== Glycine max Serine hydroxymethyltransferase (LOC100779843) [I1L4U2] ==

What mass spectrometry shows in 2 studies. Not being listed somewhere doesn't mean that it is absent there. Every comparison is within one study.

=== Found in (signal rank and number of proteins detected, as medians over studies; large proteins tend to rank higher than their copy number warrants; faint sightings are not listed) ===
root	#540 of 5500 (1 study)
leaf	#450 of 850 (1 study)
leaf (Glycine max with Tetranychus urticae)	#470 of 840 (1 study)